Title: Bacteroides thetaiotaomicron BT_3742 DUF5018 domain-containing protein

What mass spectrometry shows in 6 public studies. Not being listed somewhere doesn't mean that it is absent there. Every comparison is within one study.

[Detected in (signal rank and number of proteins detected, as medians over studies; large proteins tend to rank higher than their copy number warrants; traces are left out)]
• cultured cells (Bacteroides thetaiotaomicron with Agathobacter rectalis) | #240 of 2000 (1 study)
• cultured cells | #260 of 1900 (4 studies, 130 to 300)

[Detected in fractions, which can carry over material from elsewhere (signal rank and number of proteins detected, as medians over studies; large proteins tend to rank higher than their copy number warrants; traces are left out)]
• cultured cells, outer membrane vesicles | #1 of 760 (1 study)
• cultured cells, membranes | #16 of 3200 (1 study)

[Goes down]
• Bacteroides thetaiotaomicron VPI-5482 cultures in minimal medium | egg-white protein vs glucose as sole carbon source | 2.3x (n=3)
• Bacteroides thetaiotaomicron VPI-5482 cultures in minimal medium | egg-white protein vs yeast protein as sole carbon source | 3.6x (n=4)
• total membrane fraction of Bacteroides thetaiotaomicron VPI-5482 cultured anaerobically in rich medium | bamH deletion vs wild type | 1.5x (n=3)